Title: Hras small monomeric GTPase, Cricetulus griseus

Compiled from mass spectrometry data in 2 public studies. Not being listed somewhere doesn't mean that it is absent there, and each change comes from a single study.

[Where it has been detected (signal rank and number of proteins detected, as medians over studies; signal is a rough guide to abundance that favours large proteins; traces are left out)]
* CHO-K1 cells: #2800 of 5500 (1 study)

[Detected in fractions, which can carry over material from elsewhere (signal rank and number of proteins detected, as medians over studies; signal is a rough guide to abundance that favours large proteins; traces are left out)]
* CHO cells, subcellular fractions pooled: #840 of 4600 (1 study)

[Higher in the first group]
* ArtB subunit (7.25 µg/ml, 4 h) vs buffer [Chinese hamster ovary CHO-K1 cells]: 1.8-fold (n=4)